## Metabolites in cultured mouse induced pluripotent stem cells (aged group), negative-mode LC-MS

Mouse induced pluripotent stem cells from the group described as aged were harvested by scraping in cold PBS and snap-frozen. Extracts were profiled by untargeted reversed-phase LC-MS on an Orbitrap in negative ion mode. The study sets these cells against young iPSCs and embryonic stem cells. It does not say whether 'aged' refers to the age of the donor animals or to time in culture.

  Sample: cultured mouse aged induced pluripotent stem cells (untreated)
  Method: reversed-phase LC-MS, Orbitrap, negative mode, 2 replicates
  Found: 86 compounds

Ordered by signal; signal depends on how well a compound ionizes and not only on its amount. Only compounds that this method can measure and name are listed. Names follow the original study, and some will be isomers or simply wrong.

metabolite	seen_in
Malic acid	2/2
Hypoxanthine	2/2
Glutathione	2/2
Glyceraldehyde or Lactic acid	2/2
Xanthine	2/2
Glutamic acid	2/2
Uracil	2/2
Inosine	2/2
Glyceric acid	2/2
Aspartic acid	2/2
Glucose or Fructose	2/2
Citric acid	2/2
Succinic acid	2/2
Glutamine	2/2
Histidine	2/2
N-Acetylaspartic acid	2/2
UMP	2/2
Threonine or Homoserine	2/2
Tryptophan	2/2
N-Acetylmannosamine	2/2
Pyroglutamic acid	2/2
Methionine	2/2
Arginine	2/2
Taurine	2/2
Isocitric acid	2/2
2-Phosphoglyceric acid	2/2
Tyrosine	2/2
N-Acetylglutamic acid	2/2
Gluconic acid or Gulonolactone	2/2
AMP	2/2
N-Acetylneuraminic acid	2/2
Guanosine	2/2
Cytidine	2/2
Asparagine	2/2
Uridine	2/2
N-Acetylalanine	2/2
Creatine	2/2
CMP	2/2
Hexose	2/2
Sarcosine or beta-Alanine	2/2
Glucuronic acid or Glucuronolactone or Galacturonic acid	2/2
Dihydroxyacetone phosphate	2/2
Ribose 5-phosphate or Ribulose 5-phosphate	2/2
LPC 18:1	2/2
Orotic acid	2/2
Fumaric acid	2/2
Valine	2/2
LPE 18:1	2/2
Docosahexaenoic acid	2/2
ADP	2/2
Glyceraldehyde	2/2
LPE 20:4	2/2
Arachidonic acid	2/2
LPE 18:0	2/2
Isoleucine	2/2
4-Methyl-2-oxopentanoic acid	2/2
Nicotinamide	2/2
LPE 16:0	2/2
4-Hydroxybenzaldehyde	2/2
N-Acetylhexosamine	2/2
Dihydroorotic acid	2/2
Uric acid	2/2
5-Aminolevulinic acid	2/2
Guanine	2/2
3-Methyladipic acid	2/2
Cysteinesulfinic acid	2/2
Pyridoxal	2/2
S-Adenosylhomocysteine	2/2
Proline	2/2
N-Methylglutamic acid	2/2
LPE P-18:1	2/2
Cysteine	2/2
3-Methyl-2-oxovaleric acid	2/2
Pyridoxine	2/2
Pantetheine	2/2
Cystathionine	2/2
dCMP	2/2
3-Hydroxy-3-methylglutaric acid	2/2
Adenine	2/2
Cysteinylglycine	1/2
LPE 22:6	2/2
UDP	2/2
3-Hydroxydecanoic acid	2/2
Thymidine monophosphate	2/2
Deoxycytidine	2/2
Linoleic acid	2/2

Malate, hypoxanthine and glutathione lead the list, followed by the glyceraldehyde/lactate feature and xanthine. Citrate and succinate are also prominent. Signal intensity in negative mode reflects ionization efficiency as well as amount, so ranks are not strict abundances.